# PP_2351 (Acetyl-CoA synthetase, putative), Pseudomonas putida

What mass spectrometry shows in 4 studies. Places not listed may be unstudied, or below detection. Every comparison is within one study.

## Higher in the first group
* gacA deletion vs parent strain [engineered Pseudomonas putida KT2440 strain 2162 cells]: 6.5x (n=4)
* acetate vs glucose as carbon source [Pseudomonas putida KT2440 wild-type strain cultures]: 56x (n=3)
* evolved strain LSM1 vs parental strain JE3692, both in high sugar mixture medium [cells of engineered Pseudomonas putida KT2440 strains]: quantified only in Evolved sugar mix (n=4)
* 24 h vs 8 h in deepwell plates [Pseudomonas putida KT2440 engineered strain 2595]: 9.3x (n=3)
* 48 h vs 8 h in deepwell plates [Pseudomonas putida KT2440 engineered strain 2595]: 8.8x (n=3)